Dissulfuribacter thermophilus S69T proteome: thiosulfate disproportionation versus hydrogenotrophic growth on sulfite [1-417 of 835]

Dissulfuribacter thermophilus is a thermophilic chemolithoautotroph from deep-sea hydrothermal vents. In sulfur disproportionation, a single sulfur compound serves as both electron donor and acceptor and is split into sulfide and sulfate. Cells grown by thiosulfate disproportionation under N2/CO2 were compared with cells grown on sulfite with hydrogen as electron donor under H2/CO2, both harvested in mid-exponential phase. Cytoplasmic and membrane fractions were summed per protein.

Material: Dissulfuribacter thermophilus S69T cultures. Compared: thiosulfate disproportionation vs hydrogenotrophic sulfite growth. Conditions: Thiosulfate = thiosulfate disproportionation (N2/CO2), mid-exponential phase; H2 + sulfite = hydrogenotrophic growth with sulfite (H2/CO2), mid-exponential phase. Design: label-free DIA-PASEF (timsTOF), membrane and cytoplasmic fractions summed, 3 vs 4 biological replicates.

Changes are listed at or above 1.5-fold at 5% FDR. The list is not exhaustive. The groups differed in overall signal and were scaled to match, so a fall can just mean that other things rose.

Of 1667 proteins tested, 413 were higher and 422 lower in “Thiosulfate” than in “H2 + sulfite”.

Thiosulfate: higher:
gene name	name	fold change	same direction in
DBT_0355	Polysulfide reductase, membrane subunit NrfD subunit	34×	3/3
DBT_1599	Rho termination factor N-terminal domain-containing protein	32×	3/3
DBT_0607	2-oxoglutarate oxidoreductase, alpha subunit	29×	3/3
DBT_1086	TonB-dependent receptor	27×	3/3
DBT_1016	DUF1104 domain-containing protein	22×	3/3
DBT_0796	Uncharacterized protein	21×	3/3
DBT_2362	Molybdopterin oxydoreductase, iron-sulfur subunit B	20×	3/3
DBT_1087	ABC-type Co2+ transport system, periplasmic component	20×	3/3
DBT_2300	Uncharacterized protein	19×	3/3
DBT_2286	Uncharacterized protein	15×	3/3
DBT_1012	L(+)-tartrate dehydratase subunit beta	12×	3/3
DBT_1478	Adenylylsulfate reductase beta-subunit	12×	3/3
DBT_1843	Uncharacterized protein	12×	2/2
DBT_2287	Nucleic acid binding, OB-fold, tRNA/helicase-type	12×	3/3
clpS	ATP-dependent Clp protease adapter protein ClpS	11×	3/3
DBT_2267	Helix-turn-helix domain protein	11×	2/2
hcp	Hydroxylamine reductase	10×	3/3
DBT_0272	Putative two-component system response regulator	9.9×	3/3
DBT_0533	Cyclopropane-fatty-acyl-phospholipid synthase	9.4×	3/3
DBT_1993	UDP-N-acetylglucosamine 4,6-dehydratase	9.3×	3/3
DBT_1186	Phosphohydrolase	8.9×	3/3
DBT_2404	Tetratricopeptide repeat protein	8.9×	2/2
DBT_0381	HspR, transcriptional repressor of DnaK operon	8.7×	3/3
DBT_0615	Phosphoenolpyruvate synthase	8.3×	3/3
DBT_2371	Nitroreductase family protein	8.2×	3/3
DBT_1107	DUF1844 domain-containing protein	7.6×	3/3
DBT_2363	Molybdopterin oxydoreductase, catalytic subunit A	7.5×	3/3
DBT_1634	Phosphoribosyl transferase domain protein	7.4×	2/2
DBT_0367	Universal stress protein	7.3×	3/3
DBT_1254	Outer membrane lipoprotein omp16	7.3×	3/3
DBT_1172	Radical SAM, Pyruvate-formate lyase-activating enzyme like	6.9×	3/3
DBT_1745	Uncharacterized protein	6.9×	3/3
DBT_1724	Lipoprotein	6.7×	3/3
DBT_1939	HTH marR-type domain-containing protein	6.6×	3/3
DBT_1992	UDP-sulfoquinovose synthase	6.4×	3/3
DBT_1260	Additional periplasmic component NikK of nickel ECF transporter	6.2×	3/3
DBT_0934	Alkyl hydroperoxide reductase subunit C-like protein	5.8×	3/3
DBT_0614	Response regulator receiver protein	5.7×	3/3
DBT_0925	Exoribonuclease YhaM	5.7×	3/3
DBT_1045	NADH-dependent butanol dehydrogenase	5.7×	3/3
DBT_1178	Pyridine nucleotide-disulfide oxidoreductase	5.6×	3/3
DBT_0716	6-carboxy-5,6,7,8-tetrahydropterin synthase	5.6×	3/3
DBT_2038	Nitroreductase	5.5×	3/3
DBT_1358	O-acetylhomoserine sulfhydrylase	5.4×	3/3
DBT_1944	Desulfoferrodoxin	5.3×	3/3
DBT_1967	Cupin type-2 domain-containing protein	5.3×	3/3
DBT_0459	Chromosome (Plasmid) partitioning protein ParA	5.3×	3/3
DBT_0616	Transmembrane protein co-occuring with sulfite exporter TauE/SafE	5.3×	3/3
DBT_1948	HEAT repeat domain-containing protein	5.2×	3/3
DBT_0617	Probable membrane transporter protein	5.1×	3/3
DBT_1035	Cytochrome c family protein	5.1×	2/2
DBT_1989	UDP-glucose 4-epimerase	5.1×	3/3
DBT_1277	NADP-dependent malic enzyme	5×	3/3
DBT_0216	Uncharacterized protein	5×	3/3
DBT_1683	HIT family hydrolase	4.9×	3/3
DBT_1114	Uncharacterized protein	4.9×	3/3
DBT_0721	DUF5666 domain-containing protein	4.9×	3/3
DBT_2048	Diflavin flavoprotein	4.8×	3/3
DBT_1969	Aminotransferase	4.8×	3/3
DBT_0096	UDP-glucuronate decarboxylase	4.7×	3/3
DBT_0469	Sigma 54 modulation protein YhbH	4.6×	3/3
DBT_2129	Purine nucleoside phosphorylase	4.6×	3/3
DBT_0018	Sulfurtransferase TusA	4.6×	3/3
infA	Translation initiation factor IF-1	4.6×	3/3
DBT_1309	Transcriptional regulator, ArsR family	4.5×	3/3
DBT_2100	NAD-dependent glyceraldehyde-3-phosphate dehydrogenase	4.4×	3/3
csrA	Translational regulator CsrA	4.4×	3/3
DBT_2199	Branched-chain-amino-acid aminotransferase	4.3×	3/3
DBT_1156	Carbonic anhydrase	4.3×	3/3
DBT_0933	Alkyl hydroperoxide reductase protein C	4.2×	3/3
DBT_0170	Pyruvate:ferredoxin oxidoreductase, delta subunit	4.2×	3/3
pal	Peptidoglycan-associated lipoprotein	4.2×	3/3
DBT_0005	alcohol dehydrogenase	4.2×	3/3
DBT_0085	Flagellar hook-length control protein-like C-terminal domain-containing protein	4.2×	2/2
DBT_1620	5-formyltetrahydrofolate cyclo-ligase	4.1×	3/3
DBT_1656	CGGC domain-containing protein	4×	3/3
DBT_1885	Beta-lactamase domain protein	4×	3/3
DBT_2299	Type IV fimbrial biogenesis protein PilY1	4×	3/3
DBT_0097	Undecaprenyl-phosphate N-acetylglucosaminyl 1-phosphate transferase	4×	3/3
DBT_1334	Nitrogen regulatory protein P-II	4×	3/3
fcl	GDP-L-fucose synthase	4×	3/3
DBT_1479	Adenylylsulfate reductase alpha-subunit	4×	3/3
DBT_2117	DUF1566 domain-containing protein	4×	3/3
DBT_0822	Diguanylate cyclase/phosphodiesterase (GGDEF & EAL domains) with PAS/PAC sensor(S)	3.9×	3/3
DBT_1906	histidine kinase	3.9×	3/3
DBT_1301	Uncharacterized protein	3.9×	3/3
DBT_0314	YbbM seven transmembrane helix protein	3.9×	3/3
DBT_1660	dTDP-glucose 4,6-dehydratase	3.9×	3/3
DBT_1657	Pancreas/duodenum homeobox protein 1	3.8×	3/3
DBT_0063	Gliding motility protein MglA	3.8×	3/3
DBT_0563	dTDP-glucose 4,6-dehydratase	3.8×	3/3
DBT_2001	Fibronectin type-III domain-containing protein	3.7×	3/3
DBT_1999	IPT/TIG domain-containing protein	3.7×	3/3
DBT_0331	Uncharacterized protein	3.7×	3/3
DBT_1119	Cytoplasmic protein	3.6×	3/3
mdh	Malate dehydrogenase	3.6×	3/3
DBT_2442	D-glycero-D-manno-heptose 1-phosphate guanosyltransferase	3.6×	3/3
DBT_2098	Glyceraldehyde-3-phosphate dehydrogenase	3.6×	3/3
DBT_0772	Multicopper oxidase	3.6×	2/2
DBT_2082	Cob(I)alamin adenosyltransferase	3.6×	3/3
DBT_1255	DUF5666 domain-containing protein	3.6×	3/3
mtaD	5-methylthioadenosine/S-adenosylhomocysteine deaminase	3.5×	3/3
DBT_1362	Cysteine synthase	3.4×	3/3
DBT_2292	Secondary thiamine-phosphate synthase enzyme	3.4×	3/3
metXA	Homoserine O-acetyltransferase	3.4×	3/3
DBT_0179	Molybdopterin-guanine dinucleotide biosynthesis protein MobB	3.4×	3/3
DBT_2185	Polymerase/histidinol phosphatase N-terminal domain-containing protein	3.4×	3/3
DBT_0460	Uncharacterized protein	3.4×	3/3
DBT_1345	DUF124 domain-containing protein	3.4×	3/3
DBT_2273	DUF5666 domain-containing protein	3.3×	3/3
DBT_1175	Phosphoribosylaminoimidazolecarboxamide formyltransferase	3.3×	3/3
DBT_0998	SIR2-like domain-containing protein	3.3×	3/3
DBT_0054	Uncharacterized protein	3.3×	3/3
cmk	Cytidylate kinase	3.2×	3/3
DBT_2248	Uncharacterized protein	3.2×	3/3
DBT_0890	Translation factor Sua5	3.2×	3/3
DBT_0156	SrpA-related protein	3.2×	3/3
DBT_0257	Uncharacterized protein	3.2×	3/3
gmd	GDP-mannose 4,6-dehydratase	3.2×	3/3
DBT_0929	Hypoxanthine phosphoribosyltransferase	3.2×	3/3
DBT_1147	TIGR04255 family protein	3.2×	3/3
DBT_1043	Uncharacterized protein	3.1×	3/3
DBT_1471	tRNA(adenine(34)) deaminase	3.1×	3/3
DBT_0368	tRNA nucleotidyltransferase, A-adding	3.1×	3/3
rpmC	Large ribosomal subunit protein uL29	3.1×	3/3
DBT_2440	Radical SAM domain protein	3.1×	3/3
DBT_0511	Nif3-like dinuclear metal center hexameric protein	3×	3/3
DBT_2409	Membrane-bound lytic murein transglycosylase D	3×	3/3
DBT_1230	Dihydroorotate dehydrogenase electron transfer subunit	3×	3/3
DBT_0961	UTP--glucose-1-phosphate uridylyltransferase	3×	3/3
DBT_1998	BNR repeat domain protein	3×	3/3
DBT_1940	Rubrerythrin	3×	3/3
ilvD	Dihydroxy-acid dehydratase	3×	3/3
DBT_2272	Universal stress protein UspA	3×	3/3
DBT_0055	DUF1343 domain-containing protein	3×	3/3
DBT_0100	Single-stranded DNA-binding protein	2.9×	3/3
hisD	Histidinol dehydrogenase	2.9×	3/3
DBT_1522	GTP-binding protein	2.9×	3/3
surE	5'-nucleotidase SurE	2.9×	3/3
DBT_1031	Flagellar Assembly Protein A N-terminal region domain-containing protein	2.9×	3/3
DBT_1386	DNA-binding protein HU-beta	2.9×	3/3
DBT_1122	Alpha,alpha-trehalose-phosphate synthase (UDP-forming)	2.9×	3/3
pyrR	Bifunctional protein PyrR	2.9×	3/3
DBT_1915	DUF2493 domain-containing protein	2.9×	3/3
DBT_0384	ComM-related protein	2.9×	3/3
DBT_1256	Class III cytochrome C domain-containing protein	2.8×	3/3
gmhA	Phosphoheptose isomerase	2.8×	3/3
DBT_1586	Fructose-1,6-bisphosphate aldolase, class II	2.8×	3/3
DBT_0613	UspA domain-containing protein	2.8×	3/3
DBT_0760	Iron-sulfur cluster regulator IscR	2.7×	3/3
DBT_0070	mannose-1-phosphate guanylyltransferase	2.7×	3/3
DBT_2312	Uncharacterized protein	2.7×	3/3
DBT_2396	RNA polymerase sigma factor	2.7×	3/3
DBT_0479	ThiJ/PfpI family protein	2.7×	3/3
DBT_1082	CobN component of cobalt chelatase involved in B12 biosynthesis	2.7×	3/3
DBT_1600	dTDP-4-dehydrorhamnose 3,5-epimerase	2.7×	3/3
DBT_0819	Glucosamine-1-phosphate N-acetyltransferase	2.7×	3/3
DBT_0575	Ferredoxin	2.7×	3/3
rnc	Ribonuclease 3	2.7×	3/3
DBT_0652	Thioredoxin reductase	2.7×	3/3
DBT_2274	Cell division inhibitor	2.7×	3/3
DBT_1480	Adenylylsulfate reductase-associated electron transfer protein QmoA	2.6×	3/3
DBT_1017	Uncharacterized protein	2.6×	3/3
DBT_2064	Uncharacterized protein	2.6×	3/3
DBT_0387	Response regulator receiver protein	2.6×	3/3
DBT_0985	Capsular polysaccharide synthesis enzyme CpsB	2.6×	3/3
DBT_0957	Phosphoenolpyruvate carboxylase, archaeal	2.6×	3/3
DBT_0434	Activator of 2-hydroxyglutaryl-CoA dehydratase	2.6×	3/3
DBT_0273	MEMO1 family protein DBT_0273	2.6×	3/3
DBT_0673	HEPN domain-containing protein	2.6×	3/3
metK	S-adenosylmethionine synthase	2.6×	3/3
DBT_0598	Universal stress protein	2.6×	3/3
DBT_1354	Radical SAM domain heme biosynthesis protein	2.6×	3/3
DBT_2285	histidine kinase	2.6×	3/3
DBT_1868	UPF0210 protein DBT_1868	2.5×	3/3
DBT_0653	Thioredoxin	2.5×	3/3
DBT_0770	Lead, cadmium, zinc and mercury transporting P-type ATPase	2.5×	3/3
DBT_2443	Serine acetyltransferase	2.5×	3/3
DBT_2367	Response regulator of zinc sigma-54-dependent two-component system	2.5×	3/3
DBT_0058	ATPase	2.5×	3/3
DBT_2096	PTS system, mannose-specific IIA component	2.5×	3/3
DBT_0612	UspA domain-containing protein	2.5×	3/3
DBT_2249	Aminotransferase	2.5×	3/3
DBT_1308	Sulfurtransferase TusA	2.5×	3/3
mraZ	Transcriptional regulator MraZ	2.5×	3/3
pyrD	Dihydroorotate dehydrogenase	2.5×	3/3
DBT_1332	Glutamine synthetase	2.5×	3/3
DBT_1370	DNA 3'-5' helicase	2.5×	3/3
ndk	Nucleoside diphosphate kinase	2.4×	3/3
DBT_1298	Metallo-beta-lactamase family protein	2.4×	3/3
DBT_0323	Dissimilatory sulfite reductase clustered protein DsrD	2.4×	3/3
DBT_0582	PilZ domain-containing protein	2.4×	3/3
DBT_0724	Aminotransferase	2.4×	3/3
ddl	D-alanine--D-alanine ligase	2.4×	3/3
DBT_0606	2-oxoglutarate oxidoreductase, beta subunit	2.4×	3/3
DBT_1923	HAD family hydrolase, a	2.4×	3/3
dxr	1-deoxy-D-xylulose 5-phosphate reductoisomerase	2.4×	3/3

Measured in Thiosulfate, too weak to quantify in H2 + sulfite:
symbol	protein	replicates detected
DBT_1164	Response regulator of zinc sigma-54-dependent two-component system	3/3

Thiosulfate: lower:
gene	description	fold change	same direction in
DBT_0349	Polysulfide reductase, membrane subunit NrfD	59×	3/3
DBT_1795	Glycosyltransferase	14×	3/3
DBT_1227	Phosphate-selective porin O and P	12×	3/3
clpX	ATP-dependent Clp protease ATP-binding subunit ClpX	11×	3/3
DBT_0910	Flagellar hook-associated protein FlgL	10×	3/3
DBT_2205	Uncharacterized protein	10×	3/3
DBT_1789	Ribonucleotide reductase of class III (Anaerobic), large subunit	9.2×	2/2
DBT_1777	RNA-binding protein	8.8×	3/3
DBT_1581	Prepilin-type N-terminal cleavage/methylation domain-containing protein	8.6×	3/3
DBT_0730	Peptidyl-prolyl cis-trans isomerase	8.5×	3/3
DBT_2007	Uncharacterized protein	8.1×	3/3
DBT_0348	Putative transcriptional regulator, merR family	7.5×	2/2
DBT_1394	ATP-dependent Clp protease ATP-binding subunit ClpA	7.2×	3/3
atpE	ATP synthase subunit c	6.9×	3/3
DBT_2204	Thiosulfate sulfurtransferase, rhodanese	6.7×	2/2
xseA	Exodeoxyribonuclease 7 large subunit	6.6×	2/2
DBT_0892	Signal peptide peptidase SppA, 36K type	6.6×	3/3
lon	Lon protease	6.5×	3/3
DBT_1458	LbtU family siderophore porin	6.1×	3/3
dnaA	Chromosomal replication initiator protein DnaA	6×	3/3
htpX	Protease HtpX homolog	5.8×	3/3
DBT_0829	Transglutaminase-like enzyme	5.7×	3/3
DBT_0059	Membrane-bound lytic murein transglycosylase D	5.7×	3/3
DBT_2052	Integration host factor subunit alpha	5.7×	3/3
DBT_0149	Uncharacterized protein	5.5×	3/3
map	Methionine aminopeptidase	5.5×	3/3
DBT_1612	TPR domain protein	5.3×	3/3
secY	Protein translocase subunit SecY	5.2×	3/3
DBT_1785	acetate--CoA ligase	5.2×	2/2
mraY	Phospho-N-acetylmuramoyl-pentapeptide-transferase	5×	2/2
DBT_1310	Dinitrogenase iron-molybdenum cofactor biosynthesis protein	5×	3/3
DBT_0263	Uncharacterized protein	5×	3/3
DBT_0827	Molybdopterin oxidoreductase, catalytic subunit A	5×	3/3
DBT_2417	Flagellar hook-associated protein 2	5×	3/3
DBT_1311	MinD superfamily P-loop ATPase containing an inserted ferredoxin domain	4.9×	2/2
DBT_1312	MinD superfamily P-loop ATPase containing an inserted ferredoxin domain	4.9×	2/2
DBT_1929	NADH-ubiquinone oxidoreductase chain L	4.9×	3/3
DBT_1791	Biotin synthase	4.8×	3/3
DBT_0610	Na+/H+ antiporter NhaD type	4.7×	3/3
truB	tRNA pseudouridine synthase B	4.6×	2/2
DBT_1496	Magnesium and cobalt transport protein CorA	4.6×	2/2
DBT_2103	Protein-export membrane protein SecG	4.6×	3/3
DBT_1519	D,D-heptose 1,7-bisphosphate phosphatase	4.5×	2/2
DBT_1077	TonB-dependent receptor	4.5×	2/2
DBT_2308	Membrane-bound lytic murein transglycosylase B	4.4×	2/2
DBT_1796	Type II secretory pathway, pullulanase PulA	4.4×	3/3
DBT_0891	Integration host factor beta subunit	4.3×	2/2
DBT_1928	NADH-ubiquinone oxidoreductase chain M	4.3×	3/3
yidC	Membrane protein insertase YidC	4.3×	3/3
DBT_1319	4Fe-4S dicluster domain protein	4.2×	3/3
DBT_0898	Outer membrane protein H	4.1×	3/3
DBT_0144	Hydrogenase maturation protease	4×	2/2
DBT_1694	Cupin type-2 domain-containing protein	4×	3/3
DBT_1201	YlxP-like protein	3.9×	3/3
ffh	Signal recognition particle protein	3.8×	3/3
rny	Ribonuclease Y	3.8×	3/3
DBT_1572	Fibronectin type III domain protein	3.8×	3/3
DBT_0611	Sulfur deprivation response regulator	3.8×	3/3
secE	Protein translocase subunit SecE	3.7×	3/3
DBT_2241	Uncharacterized protein	3.7×	3/3
DBT_0893	SSU ribosomal protein S1p	3.7×	3/3
DBT_0487	Colicin V production protein	3.7×	3/3
DBT_2466	Flagellar assembly protein T N-terminal domain-containing protein	3.7×	2/2
DBT_0807	Sulfotransferase domain-containing protein	3.7×	3/3
DBT_2212	Type I secretion membrane fusion protein, HlyD family	3.7×	3/3
DBT_1675	Flagellar M-ring protein	3.7×	3/3
DBT_2202	Histidine kinase	3.6×	3/3
DBT_1476	YkgJ family cysteine cluster protein	3.6×	3/3
DBT_0475	RND efflux system, membrane fusion protein CmeA	3.6×	3/3
DBT_1112	Membrane protein	3.5×	3/3
DBT_2173	Glycosyl transferase, family 2	3.5×	3/3
DBT_0403	YkgJ family cysteine cluster protein	3.5×	3/3
DBT_2132	Lipoprotein B	3.5×	3/3
DBT_1917	Uncharacterized protein	3.4×	2/2
DBT_1179	ATP-dependent Clp protease ATP-binding subunit ClpX	3.4×	3/3
tig	Trigger factor	3.4×	3/3
DBT_1704	Outer membrane protein assembly factor YaeT	3.4×	3/3
DBT_1924	DUF1232 domain-containing protein	3.4×	3/3
DBT_1320	CoB--CoM heterodisulfide reductase, subunit C	3.4×	3/3
DBT_1597	ABC-type transport system	3.3×	3/3
DBT_2372	Putative lipoprotein	3.3×	3/3
DBT_0358	Class III cytochrome C family protein	3.3×	3/3
DBT_1736	Branched-chain amino acid transport ATP-binding protein LivG	3.3×	2/2
DBT_0651	Putative lipoprotein	3.2×	3/3
nuoH	NADH-quinone oxidoreductase subunit H	3.2×	3/3
DBT_1684	DNA 3'-5' helicase	3.2×	3/3
DBT_1517	Lipopolysaccharide heptosyltransferase I	3.2×	2/2
DBT_0909	Flagellar hook-associated protein 1	3.2×	3/3
DBT_0339	Lipoprotein	3.2×	3/3
hisS	Histidine--tRNA ligase	3.2×	3/3
DBT_1609	Multi-heme cytochrome	3.2×	3/3
DBT_1749	DUF599 domain-containing protein	3.2×	2/2
rho	Transcription termination factor Rho	3.2×	3/3
DBT_1920	Thioredoxin family protein	3.1×	3/3
DBT_0588	Acetate permease ActP (Cation/acetate symporter)	3.1×	3/3
DBT_2049	Tetratricopeptide repeat-like domain-containing protein	3.1×	3/3
DBT_2190	Vitamin B12-dependent ribonucleotide reductase	3.1×	3/3
DBT_0501	Zinc metalloprotease	3.1×	3/3
DBT_0079	Cohesin domain-containing protein	3.1×	2/2
DBT_0251	Long-chain-fatty-acid--CoA ligase	3.1×	3/3
DBT_1518	Lipid A export ATP-binding/permease protein MsbA	3.1×	3/3
lpxA	Acyl-[acyl-carrier-protein]--UDP-N-acetylglucosamine O-acyltransferase	3.1×	3/3
DBT_0526	Putative periplasmic protein	3.1×	2/2
DBT_0524	Carboxyl-terminal protease	3×	3/3
DBT_2040	starch synthase	3×	3/3
rsfS	Ribosomal silencing factor RsfS	3×	3/3
secF	Multifunctional fusion protein	3×	3/3
DBT_1222	Radical SAM family uncharacterized protein	3×	3/3
DBT_0917	FlgO domain-containing protein	3×	3/3
DBT_2073	histidine kinase	3×	3/3
DBT_1902	Multiheme cytochrome c	3×	3/3
DBT_2167	Lipoprotein releasing system transmembrane protein LolE	2.9×	3/3
DBT_0733	Outer membrane protein Imp, required for envelope biogenesis	2.9×	3/3
DBT_1047	S-adenosylmethionine decarboxylase proenzyme	2.9×	2/2
DBT_0287	Sulfite reduction-associated complex DsrMKJOP protein DsrM (HmeC)	2.9×	3/3
DBT_0706	Cell division protein ZapB	2.9×	3/3
nuoN	NADH-quinone oxidoreductase subunit N	2.9×	3/3
DBT_1766	Survival protein SurA (Peptidyl-prolyl cis-trans isomerase SurA)	2.9×	3/3
rpsU	Small ribosomal subunit protein bS21	2.9×	3/3
sigA	RNA polymerase sigma factor SigA	2.9×	2/2
rplQ	Large ribosomal subunit protein bL17	2.9×	3/3
rlpA	Probable endolytic peptidoglycan transglycosylase RlpA	2.8×	3/3
gyrB	DNA gyrase subunit B	2.8×	3/3
rplW	Large ribosomal subunit protein uL23	2.8×	3/3
DBT_2065	Cell division protein FtsK	2.8×	3/3
DBT_1454	Uncharacterized protein	2.8×	3/3
ftsZ	Cell division protein FtsZ	2.8×	3/3
DBT_2171	Glycosyltransferase RgtA/B/C/D-like domain-containing protein	2.8×	3/3
DBT_1246	Phosphate-selective porin O and P	2.8×	3/3
DBT_0121	Prepilin-type N-terminal cleavage/methylation domain-containing protein	2.8×	3/3
DBT_1579	Type II secretory pathway, component PulF	2.8×	2/2
DBT_0017	Sulphur transport domain-containing protein	2.8×	3/3
DBT_0376	histidine kinase	2.8×	2/2
moaA	GTP 3',8-cyclase	2.7×	3/3
DBT_1512	Alpha-1,4-N-acetylgalactosamine transferase PglH	2.7×	3/3
DBT_0250	Long-chain fatty acid transport protein	2.7×	3/3
DBT_2168	Proton/glutamate symport protein	2.7×	2/2
rpsO	Small ribosomal subunit protein uS15	2.7×	3/3
rplA	Large ribosomal subunit protein uL1	2.7×	3/3
DBT_0013	DUF948 domain-containing protein	2.7×	3/3
uppP	Undecaprenyl-diphosphatase	2.7×	3/3
gyrA	DNA gyrase subunit A	2.7×	3/3
DBT_0474	RND multidrug efflux transporter	2.7×	3/3
ispH	4-hydroxy-3-methylbut-2-enyl diphosphate reductase	2.7×	3/3
DBT_1457	Sirohydrochlorin cobaltochelatase CbiK	2.7×	3/3
DBT_0731	Membrane metalloprotease	2.7×	3/3
DBT_0066	NodB homology domain-containing protein	2.7×	3/3
DBT_1127	Putative lipoprotein	2.7×	3/3
nuoC	NADH-quinone oxidoreductase subunit C	2.7×	3/3
DBT_1026	histidine kinase	2.7×	2/2
DBT_1615	VCBS repeat-containing protein	2.7×	3/3
DBT_1397	TRAP dicarboxylate transporter, DctQ subunit	2.6×	3/3
DBT_1700	UDP-2,3-diacylglucosamine pyrophosphatase	2.6×	3/3
DBT_2034	Selenocysteine-specific translation elongation factor	2.6×	3/3
truA	tRNA pseudouridine synthase A	2.6×	2/2
DBT_2465	S-layer protein	2.6×	3/3
DBT_0978	Sulphur transport domain-containing protein	2.6×	3/3
hflX	GTPase HflX	2.6×	3/3
DBT_1243	Tetrathionate reductase subunit A	2.6×	3/3
DBT_1668	TRAP-type C4-dicarboxylate transport system, periplasmic component	2.6×	3/3
DBT_1682	Glycogen branching enzyme, GH-57-type, archaeal	2.5×	3/3
rplR	Large ribosomal subunit protein uL18	2.5×	3/3
DBT_0361	Zn-dependent protease with chaperone function	2.5×	3/3
DBT_2177	Outer membrane lipoprotein carrier protein LolA	2.5×	2/2
DBT_2090	OstA family protein	2.5×	3/3
rpsK	Small ribosomal subunit protein uS11	2.5×	3/3
DBT_2289	Potassium channel domain-containing protein	2.5×	3/3
DBT_0291	Sulfite reduction-associated complex DsrMKJOP protein DsrP (HmeB)	2.5×	3/3
hrcA	Heat-inducible transcription repressor HrcA	2.5×	2/2
rpsM	Small ribosomal subunit protein uS13	2.5×	3/3
DBT_0521	Cell division protein FtsX	2.5×	3/3
DBT_1029	TPR repeat	2.5×	3/3
rpmI	Large ribosomal subunit protein bL35	2.5×	3/3
atpF	ATP synthase subunit b	2.5×	3/3
DBT_0307	CDP-diacylglycerol--glycerol-3-phosphate 3-phosphatidyltransferase	2.4×	2/2
DBT_0844	DUF177 domain-containing protein	2.4×	3/3
DBT_1651	Lipoprotein	2.4×	2/2
DBT_2142	MotA/TolQ/ExbB proton channel family protein	2.4×	3/3
DBT_0289	Sulfite reduction-associated complex DsrMKJOP multiheme protein DsrJ (HmeF)	2.4×	3/3
greA	Transcription elongation factor GreA	2.4×	3/3
DBT_1482	Adenylylsulfate reductase-associated electron transfer protein QmoC	2.4×	3/3
DBT_1023	Type I restriction enzyme R protein N-terminal domain-containing protein	2.4×	3/3
DBT_0052	Fibronectin type-III domain-containing protein	2.4×	3/3
DBT_1516	Glycosyltransferase	2.4×	2/2
menG	Demethylmenaquinone methyltransferase	2.4×	3/3
DBT_2213	Type I secretion outer membrane protein, TolC	2.4×	3/3
DBT_1402	Protein kinase G tetratricopeptide repeat containing domain-containing protein	2.4×	3/3
rpsD	Small ribosomal subunit protein uS4	2.4×	3/3
DBT_2136	Branched-chain amino acid ABC transporter, amino acid-binding protein	2.4×	2/2
DBT_0178	23S rRNA (2-N-methyl-G2445)-methyltransferase RlmL	2.4×	3/3
DBT_2140	Biopolymer transport protein ExbD/TolR	2.4×	2/2
DBT_0243	Peptidase, M48 family	2.4×	3/3
DBT_0509	Sodium-dependent transporter, SNF family	2.3×	3/3
DBT_0039	Chaperone protein DnaK	2.3×	3/3
groES	Co-chaperonin GroES	2.3×	3/3
plsY	Glycerol-3-phosphate acyltransferase	2.3×	3/3
DBT_0814	Oligosaccharyltransferase PglB	2.3×	3/3

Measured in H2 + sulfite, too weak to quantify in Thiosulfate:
gene	description	replicates detected
DBT_1913	Glycosyltransferase	4/4
DBT_2325	Uncharacterized protein	4/4
DBT_1636	Malate permease	4/4
DBT_2437	Molybdopterin oxydoreductase, iron-sulfur subunit B	4/4
DBT_1503	Single-stranded-DNA-specific exonuclease RecJ	4/4
DBT_0739	Putative membrane protein	4/4
DBT_0734	Polymerase/histidinol phosphatase N-terminal domain-containing protein	4/4
DBT_0084	Basal-body rod modification protein FlgD	4/4
DBT_1116	Putative cobalt transporter in sulfate-reducing delta-proteobacteria	4/4
DBT_1104	Flagellin protein FlaG	4/4
murB	UDP-N-acetylenolpyruvoylglucosamine reductase	4/4
DBT_0900	Flagellar hook-length control protein-like C-terminal domain-containing protein	4/4
DBT_1988	Polysaccharide biosynthesis protein	4/4
recO	DNA repair protein RecO	4/4
DBT_1837	Uncharacterized protein	4/4
lnt	Apolipoprotein N-acyltransferase	4/4
xerC	Tyrosine recombinase XerC	4/4
DBT_0430	Bipolar DNA helicase HerA	4/4
DBT_0782	Putative sterol desaturase	4/4
prmC	Release factor glutamine methyltransferase	4/4
DBT_1079	Putative transporter PduT for various metalloporphyrins	4/4
DBT_0972	Colanic acid biosysnthesis glycosyl transferase WcaI	4/4

A molybdopterin oxidoreductase A/B pair (DBT_2362/DBT_2363), one NrfD-type membrane subunit (DBT_0355) and the adenylylsulfate reductase beta subunit are higher during thiosulfate disproportionation. A different NrfD subunit (DBT_0349), DsrM, acetate–CoA ligase, several proteases (Lon, ClpX, ClpA) and flagellar proteins are higher with hydrogen and sulfite. The two conditions differ in electron donor, gas phase, growth rate and harvest time, so not every change is specific to thiosulfate metabolism; lower ribosomal protein levels under thiosulfate fit its slower growth.